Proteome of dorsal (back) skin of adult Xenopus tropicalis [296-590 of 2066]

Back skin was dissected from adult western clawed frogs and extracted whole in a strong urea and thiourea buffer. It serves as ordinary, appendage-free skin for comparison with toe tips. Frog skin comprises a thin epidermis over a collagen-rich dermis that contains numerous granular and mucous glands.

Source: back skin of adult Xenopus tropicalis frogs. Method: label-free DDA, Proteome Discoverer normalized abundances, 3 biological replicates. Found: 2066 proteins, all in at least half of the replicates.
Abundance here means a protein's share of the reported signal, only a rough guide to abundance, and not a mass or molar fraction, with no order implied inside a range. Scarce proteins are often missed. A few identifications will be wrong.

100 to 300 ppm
A0A6I8ST73 (H15 domain-containing protein); A0A803J295 (Calpain small subunit 1); A0A803JX05 (Heterogeneous nuclear ribonucleoprotein A0); A0A803KGA7 (P-type domain-containing protein); A2SZ59 (Fascin); aars1 (Alanine--tRNA ligase) [A0A6I8RC67]; abhd14b (Abhydrolase domain-containing 14B) [Q0VFB6]; acat1 (Acetyl-CoA acetyltransferase, mitochondrial) [Q5BKN8]; acta1 (Actin, alpha 1, skeletal muscle) [F6UH63]; actr2 (Actin-related protein 2) [Q5BL41]; adh5 (S-(hydroxymethyl)glutathione dehydrogenase) [F7DZV1]; adh6 (Alcohol dehydrogenase 1A) [Q5I0S0].
adra1d (Procollagen C-endopeptidase enhancer) [Q5CZL0]; adss2-a (Adenylosuccinate synthetase isozyme 2 A) [Q6P875]; aebp1 (AE binding protein 1) [F7A647]; ahnak2 (titin) [A0A8J1IPN8]; ahsg (Alpha-2-HS-glycoprotein) [Q5M8J9]; aldh3a2 (Aldehyde dehydrogenase) [A0A8J0S7P0]; aldh6a1 (Aldehyde dehydrogenase 6 family member A1) [A0A6I8SP15]; amt (Aminomethyltransferase) [A0A6I8QE17]; anapc15 (Proteasome subunit alpha type) [A0A5S6NXR8]; ank1 (ankyrin-1 isoform X3) [A0A8J0SFS3]; anp32e (Acidic nuclear phosphoprotein 32 family member E) [A0A803J5X4]; anpep (Aminopeptidase) [A0A6I8Q201].
anxa11 (Annexin) [Q6DJ57]; anxa3 (Annexin) [A0A8J0T0T0]; arl15 (Heterogeneous nuclear ribonucleoprotein U-like 2) [F7ESB4]; arpc2 (Arp2/3 complex 34 kDa subunit) [Q6GL82]; arpc4 (Actin-related protein 2/3 complex subunit 4) [Q6DK75]; arpc5 (Actin-related protein 2/3 complex subunit 5) [Q28IX9]; aspn (Asporin) [F7AM25]; atic (Bifunctional purine biosynthesis protein ATIC) [F7A8Y7]; atp1a1 (Sodium/potassium-transporting ATPase subunit alpha) [Q6P1S7]; B5DEE0 (Complement C3); banf1 (barrier-to-autointegration factor) [A0A8J0QX05]; bcat2 (Branched-chain-amino-acid aminotransferase) [Q6DIN6].
c4a (C4a protein) [A9JRJ9]; cand1 (Cullin-associated and neddylation-dissociated 1) [F6WMJ5]; canx (Calnexin) [A0A6I8SLR9]; capzb (F-actin-capping protein subunit beta) [A0A803JI50]; cat.3 (Catalase) [A0A8J1JDF7]; cavin2 (Caveolae-associated protein 2) [A0A803JHS3]; cbs (Cystathionine beta-synthase) [A0A8J1J426]; cct5 (T-complex protein 1 subunit epsilon) [Q6P2Y0]; cct6a (Chaperonin containing TCP1 subunit 6A) [A0A6I8SZU7]; cct7 (T-complex protein 1 subunit eta) [Q5D024]; cct8 (T-complex protein 1 subunit theta) [Q68ER1]; cd63 (Tetraspanin) [A0A6I8SL81].
cdc42 (Cell division control protein 42 homolog) [F6WZM1]; clic6 (Chloride intracellular channel 6) [A0A6I8SEX0]; col17a1 (collagen alpha-1(XVII) chain isoform X2) [A0A8J1JV20]; col6a5 (collagen alpha-6(VI) chain isoform X1) [A0A8J1JND1]; copa (Coatomer subunit alpha) [B2GUD5]; copg1 (Coatomer subunit gamma) [Q6P4J2]; coro1c (Coronin) [Q6P1T9]; cox5a (Cytochrome c oxidase subunit 5A, mitochondrial) [A0A6I8T1R8]; cpe (Carboxypeptidase E) [F7DEN5]; cth (Cystathionine gamma-lyase) [A0A6I8RIF5]; ctnna1 (Catenin alpha-1) [F7DHT4]; ctnnb1 (Catenin (Cadherin-associated protein), beta 1, 88kDa) [Q28GC2].
ddb1 (DNA damage-binding protein 1) [A0A6I8RMP9]; ddost (Dolichyl-diphosphooligosaccharide--protein glycosyltransferase 48 kDa subunit) [B1H3C9]; ddx39a (RNA helicase) [Q28EE7]; dpp3 (Dipeptidyl peptidase 3) [F7DZ42]; dpysl2 (Dihydropyrimidinase-related protein 2) [A0A6I8QNS1]; dsc3 (Desmocollin 3) [B3DLX7]; dync1li2 (Dynein light intermediate chain) [A0A6I8S0L2]; eef1b (Elongation factor 1-beta) [Q6DET9]; eef1d (Apolipoprotein A4) [F7AAN1]; efhd1 (EF-hand domain family member D1) [Q6P3P0]; eif2s1 (Eukaryotic translation initiation factor 2 subunit 1) [A0A6I8S2I9]; eif3a (Eukaryotic translation initiation factor 3 subunit A) [A4II09].
eif3f (Eukaryotic translation initiation factor 3 subunit F) [A0A8J0PHS1]; eif4a1 (RNA helicase) [Q5XGH1]; emilin2 (Elastin microfibril interfacer 2) [A0A803KCV3]; eml2 (echinoderm microtubule-associated protein-like 1 isoform X1) [A0A8J1IRM5]; endou (Protein endoU) [F6PRX4]; eppk1 (Epiplakin 1) [A0A803JRT9]; eprs1 (bifunctional glutamate/proline--tRNA ligase isoform X2) [A0A8J1JM71]; erp44 (Endoplasmic reticulum resident protein 44) [Q5XGB7]; esd (S-formylglutathione hydrolase) [A0A6I8PV49]; f13a1 (Coagulation factor XIII, A1 polypeptide) [A0A6I8QSC0]; f2 (Prothrombin) [Q5FVW1]; farsb (Phenylalanine--tRNA ligase beta subunit) [Q5EBG3].
fbln5 (Fibulin-5) [F6UFS5]; fbn3 (Fibrillin 3) [A0A6I8QBQ3]; fbp1 (fructose-bisphosphatase) [Q6P8F7]; fh (Fumarate hydratase, mitochondrial) [A0A8J0QLH1]; fkbp10 (peptidylprolyl isomerase) [A0A6I8SRH4]; fkbp9 (peptidylprolyl isomerase) [B3DM48]; flot1 (Flotillin) [A0A6I8S0E1]; fmo3 (Flavin-containing monooxygenase) [A0A6I8Q243]; g6pd (Glucose-6-phosphate 1-dehydrogenase) [Q28DI9]; gars1 (Glycine--tRNA ligase) [Q68FB4]; gcn1 (GCN1, eIF2 alpha kinase activator homolog) [A0A803J579]; glipr2 (GLI pathogenesis-related 2) [F7C095].
glo1 (Lactoylglutathione lyase) [Q5BL69]; gnb1 (Guanine nucleotide binding protein (G protein), beta polypeptide 2) [Q6DF33]; gnmt (Glycine N-methyltransferase) [A0A803JA20]; gpi (Glucose-6-phosphate isomerase) [F6ZHL4]; gpx4 (Glutathione peroxidase) [A0A8J0QH96]; gsk3a (ADP-ribosylation factor) [Q5BJ34]; gsr (Glutathione reductase) [A0A6I8RRT3]; gss (Glutathione synthetase) [A0A8J0SZE7]; gyg1 (Glycogenin) [Q6P328]; gzmh (Granzyme H) [A0A803KGD5]; h1-0 (Histone H1.0) [Q6NVM0]; hadha (enoyl-CoA hydratase) [A0A6I8Q5H6].
hbg2 (MGC88976 protein) [Q6DJ70]; hgd (Homogentisate 1,2-dioxygenase) [A0A8J0QHB1]; hmgb1 (High mobility group protein B1) [Q6P4N5]; hmgb3 (High mobility group box 3) [A0A803K4Z4]; hnrnpa2b1 (Heterogeneous nuclear ribonucleoprotein A2/B1) [F6TA19]; hnrnpd (AUF1) [A0A803KL05]; hp1bp3 (Heterochromatin protein 1-binding protein 3) [A0A803JS91]; hpgds (Hematopoietic Prostaglandin D synthase) [Q6DES8]; hsd17b10 (3-hydroxyacyl-CoA dehydrogenase type-2) [Q28CR9]; hspa9 (Stress-70 protein, mitochondrial) [Q6NVU3]; idh2 (Isocitrate dehydrogenase) [Q6GLF0]; ilf3 (Interleukin enhancer-binding factor 3) [F7ES74].
impdh1 (Inosine-5'-monophosphate dehydrogenase) [F6RIF5]; ipo5 (importin-5 isoform X1) [A0A8J0SG22]; itga6 (Integrin subunit alpha 6) [A0A6I8RG79]; itgb1 (Integrin beta) [A0A6I8Q6T1]; klhl32 (ARP1 actin-related protein 1 homolog A) [F6ZZH4]; kpnb1 (Karyopherin (importin) beta 1) [A0A6I8S691]; krt9.1 (Keratin 9, gene 1) [A0A6I8RI04]; lama3 (Laminin subunit alpha-3) [A0A6I8SMM3]; lamb1 (Laminin subunit beta 1) [A0A6I8SXQ4]; lcp1 (LCP1 lymphocyte cytosolic protein 1) [Q5FW28]; ldha (L-lactate dehydrogenase) [Q6P7L5]; lmnb1 (Lamin B1) [Q28BX6].
lmnb2 (Lamin-B2) [A0A6I8S2R6]; LOC100037901 (Hemoglobin subunit delta) [A0A803KBE2]; LOC100145026 (40S ribosomal protein S17) [B0BME0]; LOC100487578 (Alpha-2-macroglobulin-like protein 1) [A0A803K090]; LOC100487636 (chymotrypsin inhibitor Ani s 6) [A0A8J0T2G2]; LOC100488106 (Peptidyl-prolyl cis-trans isomerase) [A0A8J0QX37]; LOC100489282 (Uncharacterized protein LOC100489282) [A0A8J0QUT5]; LOC100494678 (arachidonate 15-lipoxygenase B) [A0A8J1J2R1]; LOC100496158 (Glutathione S-transferase) [A0A8J0QQF8]; LOC101731692 (Uncharacterized protein LOC101731692 isoform X1) [A0A8J1IQP9]; LOC101734526 (cystatin-A) [A0A8J1J2X7]; LOC105948563 (Uncharacterized protein LOC105948563) [A0A8J1IVM0].
LOC116406930 (Trichohyalin-like) [A0A803JA42]; LOC116408727 (Uncharacterized protein LOC116408727) [A0A8J1J331]; LOC594880 (LOC594880 protein) [Q5BKI1]; LOC734128 (LOC734128 protein) [Q5HZC6]; lox (Lysyl oxidase homolog) [F7BWG1]; lrp1 (LDL receptor-related protein 1) [A0A7D9NLE9]; ltbp4 (Latent-transforming growth factor beta-binding protein 4) [A0A6I8PY10]; mapk1 (Mitogen-activated protein kinase) [Q28H11]; marcks (Myristoylated alanine-rich protein kinase C substrate) [Q28ES5]; matn4 (Matrilin 4) [A0A803J4H3]; mett (Indolethylamine N-methyltransferase-like) [A0A1B8Y761]; mfap5 (Microfibril associated protein 5) [A0A803JVZ4].
mgc69473 (Uncharacterized protein LOC407914) [Q6NVN6]; mtx2 (Metaxin 2) [F6VY47]; myh14 (Myosin, heavy chain 14, non-muscle) [A0A6I8T0J3]; myl11 (Fast skeletal myosin light chain 2) [Q6P7M8]; myl12b (Myosin light chain 12B) [F6UGL2]; naca (Nascent polypeptide-associated complex subunit alpha) [A0A803K314]; nap1l1 (Nucleosome assembly protein 1-like 1) [A0A6I8QEI5]; ndrg2 (Protein NDRG2) [A0A8J0SK36]; necap2 (LOC100037850 protein) [A2VCZ1]; nid1 (Nidogen 1) [A0A6I8SDX4]; nnt (proton-translocating NAD(P)(+) transhydrogenase) [B2GUE7]; oxsr1 (non-specific serine/threonine protein kinase) [A0A6I8R4D5].
P84382 (Antimicrobial peptide 2); pa2g4 (MGC79578 protein) [F7EB36]; pabpc1 (Poly(A) binding protein, cytoplasmic 1) [F6ZZL4]; pam (peptidyl-glycine alpha-amidating monooxygenase isoform 1 precursor) [A0A8J0QFI1]; pcsk1 (Neuroendocrine convertase 1) [A0A6I8Q0P5]; pcyox1 (Prenylcysteine oxidase 1) [A0A803KLA0]; pdcd6ip (Programmed cell death 6-interacting protein) [Q5XGJ5]; pdia6 (Protein disulfide-isomerase A6) [A0A6I8QNB8]; pdlim1 (PDZ and LIM domain 1) [F6VLA4]; pgap3 (NADH-cytochrome b5 reductase) [G1K3H1]; pgd (6-phosphogluconate dehydrogenase, decarboxylating) [A0A6I8QLA7]; pgm5 (Phosphoglucomutase 5) [A0A6I8QC40].
phb1 (Prohibitin) [Q6P850]; phex (Phosphate regulating endopeptidase homolog X-linked) [A0A6I8SCF8]; phgdh (D-3-phosphoglycerate dehydrogenase) [Q28CH6]; pklr (Pyruvate kinase) [A0A8J1IQI2]; pkp1 (plakophilin-1) [A0A8J0SDD9]; pkp3 (Plakophilin-3) [F7B720]; pls1 (LOC100170476 protein) [F7DUB7]; pof1b (Premature ovarian failure, 1B) [Q28GA3]; postn (Periostin, osteoblast specific factor) [A0A6I8RT64]; ppia (Peptidyl-prolyl cis-trans isomerase) [F6ZR16]; ppl (Periplakin) [A0A6I8RZW6]; ppp1r14c (ADP-ribosylation factor) [Q6P7Z6].
ppp2r1a (Protein phosphatase 2 (Formerly 2A), regulatory subunit A (PR 65), alpha isoform) [Q6P1U8]; prdx5 (Peroxiredoxin-5) [A8WGX9]; prph (Peripherin) [A0A803KKV1]; psap (Prosaposin (variant Gaucher disease and variant metachromatic leukodystrophy)) [A0A6I8SYW4]; psmb1 (Proteasome subunit beta) [Q6P8E4]; psmc1 (26S protease regulatory subunit 4) [Q28BX4]; psmc2 (26S proteasome regulatory subunit 7) [Q6P7K3]; psmd2 (26S proteasome non-ATPase regulatory subunit 2) [F7CS21]; pygm (Alpha-1,4 glucan phosphorylase) [Q6NV69]; rab7a (RAB7A, member RAS oncogene family) [Q66JI1]; ran (GTP-binding nuclear protein Ran) [Q6GL85]; rcn3 (Reticulocalbin 3) [A0A6I8PRB6].
rida (2-iminobutanoate/2-iminopropanoate deaminase) [Q28GJ3]; rpl10 (Ribosomal protein L10) [A0A803KHS9]; rpl10a (Ribosomal protein) [A0A6I8QWL3]; rpl12 (60S ribosomal protein L12) [Q28FK6]; rpl14 (60S ribosomal protein L14) [Q28CV5]; rpl18 (60S ribosomal protein L18) [Q63ZF9]; rpl21 (60S ribosomal protein L21) [Q6DFM7]; rpl22 (60S ribosomal protein L22) [B0JZZ5]; rpl23 (60S ribosomal protein L23) [Q5M8X1]; rpl23a (60S ribosomal protein L23a) [Q6DEP9]; rpl24 (60S ribosomal protein L24) [B0BMF6]; rpl26 (60S ribosomal protein L26-like 1) [Q6DEQ7].
rpl27 (60S ribosomal protein L27) [A0A803KDL0]; rpl27a (60S ribosomal protein L27a) [A0A803J9F7]; rpl30 (60S ribosomal protein L30) [Q6DEP8]; rpl5 (60S ribosomal protein L5) [A0A803KLT9]; rpl7 (60S ribosomal protein L7) [A0A803KHR9]; rpl8 (Large ribosomal subunit protein uL2) [Q6PBF0]; rpl9 (60S ribosomal protein L9) [A0A6I8STS6]; rplp1 (60S acidic ribosomal protein P1) [Q28IA8]; rplp2 (60S acidic ribosomal protein P2) [Q28IH1]; rpn2 (Dolichyl-diphosphooligosaccharide--protein glycosyltransferase subunit 2) [A0A6I8RW67]; rps13 (40S ribosomal protein S13) [Q28I74]; rps14 (Ribosomal protein S14) [A0A803JZ63].
rps15 (40S ribosomal protein S15) [Q5RJJ6]; rps15a (40S ribosomal protein S15a) [A4IH66]; rps18 (40S ribosomal protein S18) [F7DL49]; rps23 (40S ribosomal protein S23) [Q5HZT5]; rps24 (40S ribosomal protein S24) [A0A6I8PUV2]; rps25 (40S ribosomal protein S25) [Q6DET7]; rps3 (DNA-(apurinic or apyrimidinic site) lyase) [Q6P8G2]; rps5 (40S ribosomal protein S5) [Q28EJ8]; rps6 (40S ribosomal protein S6) [Q6P7K2]; rps8 (40S ribosomal protein S8) [A0A6I8QZW4]; rps9 (40S ribosomal protein S9) [Q6DFN8]; rrbp1 (ribosome-binding protein 1 isoform X2) [A0A8J1JLK1].
s100a10 (Protein S100-A10) [Q5I0Q5]; sar1a (GTP-binding protein SAR1a) [Q6P4X3]; sars1 (serine--tRNA ligase) [A0A6I8S351]; sec13 (Protein SEC13 homolog) [Q6P812]; septin8 (Septin) [A0A8J1J8T7]; serpina3 (Serine (Or cysteine) proteinase inhibitor, clade A (Alpha-1 antiproteinase, antitrypsin), member 1) [Q5M8K2]; serpinb4 (serpin B4 isoform X2) [A0A8J1JR32]; set (protein SET) [Q6P858]; slc25a24 (Mitochondrial adenyl nucleotide antiporter SLC25A24) [Q5XHA0]; slc25a5 (ADP/ATP translocase) [Q6PBF5]; sod2 (Superoxide dismutase) [A0A6I8QVL5]; sod3 (Superoxide dismutase) [F6QT27].
sptbn2 (Spectrin beta chain) [A0A8J0SD73]; sri (Sorcin) [Q28IQ2]; ssr1 (Translocon-associated protein subunit alpha) [Q28EA7]; syncrip (heterogeneous nuclear ribonucleoprotein Q isoform X6) [A0A8J0SER8]; tcp1 (T-complex protein 1 subunit alpha) [A0A6I8T009]; tgm2 (Transglutaminase 2) [F7DXE7]; tgm7 (protein-glutamine gamma-glutamyltransferase E-like isoform X2) [A0A8J1J129]; tmed10 (Transmembrane emp24-like-trafficking protein 10 (yeast)) [A0A803KK13]; tmsb15a (Thymosin beta) [A0A8J0QU69]; tmsb4x (Thymosin beta) [Q28EW7]; tnxb (tenascin-X isoform X1) [A0A8J1INR0]; tpd52 (Tumor protein D52) [A0A803K9H9].
tpm2 (Tpm2 protein) [Q5BKL2]; tuba1c (Tubulin alpha chain) [Q6P8G7]; tuba4b (Tubulin alpha chain) [A0A803JFT2]; tubb4a (Tubulin beta chain) [A0A803JKV2]; tubb4b (Tubulin beta chain) [Q0IIR4]; ube2n (Ubiquitin conjugating enzyme E2 N) [F6W7A5]; ufd1 (Ubiquitin fusion degradation 1 like) [F6TDH6]; uqcrc2 (Ubiquinol-cytochrome c reductase core protein 2) [A0A6I8SG96]; vcan (Versican) [A0A6I8RTQ2]; vdac3 (Voltage-dependent anion-selective channel protein 3) [Q5M8U0]; vmo1 (Vitelline membrane outer layer 1 homolog) [F6RSA9]; vwa5a (von Willebrand factor A domain-containing protein 5A) [A0A8J1J1D4].
XB5843130 (60S acidic ribosomal protein P2) [F6U1E6]; XB5909790 (Thioredoxin) [F6ZMN7]; XENTR_v90026260mg (Late embryogenesis abundant protein) [A0A1B8XVD3]; XENTR_v90028266mg (60S ribosomal protein L13a) [A0A1B8XTN6]; XENTR_v90029495mg (von Willebrand factor A domain containing 5A) [A0A1B8XYE3]; xt6l (XT-6 like) [D3WKE1]; ybx1 (Nuclease-sensitive element-binding protein 1) [Q28IU4].

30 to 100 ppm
ahnak (neuroblast differentiation-associated protein AHNAK isoform X7) [A0A8J1JF71]; arhgdig (Alcohol dehydrogenase 1) [F7D6Y2]; atp5pd (ATP synthase subunit d, mitochondrial) [F6W0P9]; c9-prov (Complement component C9) [Q5M7M6]; gsto2 (Glutathione S-transferase omega) [Q28I27]; hpx (Hemopexin) [F7ACH4]; idh3a (Isocitrate dehydrogenase) [F6SJ48]; LOC549444 (60S ribosomal protein L18a) [B1H3B6]; mif (Macrophage migration inhibitory factor) [A9JSE7]; pdhb (Pyruvate dehydrogenase E1 component subunit beta) [A0A6I8QLQ8]; rac1 (Rac family small GTPase 1) [Q6GL60]; rpl11 (60S ribosomal protein L11) [A0A8J0SCP1].